## Choriogonadotropin subunit beta variant 1 (CGB1), Homo sapiens

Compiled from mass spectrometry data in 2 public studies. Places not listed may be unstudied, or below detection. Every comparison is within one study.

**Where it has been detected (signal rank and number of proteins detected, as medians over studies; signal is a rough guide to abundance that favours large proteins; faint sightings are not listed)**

  chorionic villi  no. 270 of 770 (1 study)
  placenta barrier model  no. 4900 of 7000 (1 study)

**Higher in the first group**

  late-stage vs early-stage model, in bioprinted 3D vascularized placenta barrier tissue models made from primary human trophoblasts and stroma cells: 33-fold (n=3)